Title: A0A287EZH9, Uncharacterized protein in Hordeum vulgare

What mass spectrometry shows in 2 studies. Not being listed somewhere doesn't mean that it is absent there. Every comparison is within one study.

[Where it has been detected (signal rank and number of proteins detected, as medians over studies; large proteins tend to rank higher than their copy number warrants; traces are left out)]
  root tip | rank 620 of 3900 (1 study)
  root | rank 1100 of 1900 (1 study)

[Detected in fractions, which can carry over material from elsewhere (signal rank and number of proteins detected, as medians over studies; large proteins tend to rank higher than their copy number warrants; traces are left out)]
  root tip, chromosome-depleted fraction | rank 310 of 4200 (1 study)
  root tip, chromosomes | rank 530 of 3400 (1 study)